# pfoR – Perfringolysin O regulator protein, Staphylococcus aureus [A0A0H2XIE4]

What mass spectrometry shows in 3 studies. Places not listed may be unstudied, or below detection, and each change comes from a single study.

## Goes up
- Staphylococcus aureus JE2 (MRSA) cultures grown on agar; growth on bovine serum vs growth on BHI: quantified only in Serum (n=5)

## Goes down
- Staphylococcus aureus USA300 Lac (JE2) cells; 6 µM L15 (5 h) vs DMSO: 3-fold (n=4)
- cells of Staphylococcus aureus USA300 LAC grown in TSB; 6 h vs 3 h of growth: 1.5-fold (n=4)

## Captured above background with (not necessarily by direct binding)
- Staphylococcus aureus USA300 Lac (JE2) cells, UV-irradiated, biotin-clicked and streptavidin-enriched; 3 µM L15 probe vs DMSO: 3.7-fold (n=4)
- Staphylococcus aureus USA300 Lac (JE2) cells, UV-irradiated, biotin-clicked and streptavidin-enriched; 6 µM L15 probe vs DMSO: 4.3-fold (n=4)